# Transporter 1, ATP binding cassette subfamily B member (TAP1), Sus scrofa

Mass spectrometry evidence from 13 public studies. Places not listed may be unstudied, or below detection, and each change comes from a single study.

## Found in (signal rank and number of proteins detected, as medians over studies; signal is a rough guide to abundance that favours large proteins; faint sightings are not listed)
- jejunum	no. 540 of 3500 (1 study)
- endometrium	no. 950 of 5100 (1 study)
- lung	no. 1300 of 6100 (1 study)
- jejunum	no. 610 of 1300 (1 study)
- duodenum	no. 1000 of 3500 (1 study)
- anterior pituitary cells	no. 1500 of 6400 (1 study)
- jejunum (Sus scrofa domesticus with Porcine epidemic diarrhea virus)	no. 660 of 1300 (1 study)
- stomach pylorus	no. 1100 of 3000 (1 study)
- lung lower lobe	no. 1200 of 3200 (1 study)
- lung upper lobe	no. 1100 of 2900 (1 study)
- distal colon	no. 1200 of 3200 (1 study)
- lung	no. 1600 of 4600 (1 study)
- cecum	no. 1500 of 3500 (1 study)
- ileum	no. 1600 of 3300 (1 study)
- heart left ventricle	no. 1700 of 3500 (1 study)
- proximal colon	no. 1800 of 3500 (1 study)
- pancreatic ductal organoids	no. 2900 of 8300 (1 study)
- liver	no. 3600 of 5600 (1 study)
- pituitary gland	no. 4000 of 6400 (1 study)
- pancreas	no. 4300 of 6900 (1 study)

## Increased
- 6 months vs 0 months old, large-body Lijiang pigs [longissimus dorsi muscle of large-body Lijiang pigs]: 2.7× (n=3)
- 6 months vs 0 months old, small-body Lijiang pigs [longissimus dorsi muscle of small-body Lijiang pigs]: 4.1× (n=3)

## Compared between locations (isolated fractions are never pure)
- jejunum vs proximal colon [gastrointestinal mucus of adult pig]: 1.4× higher (n=3)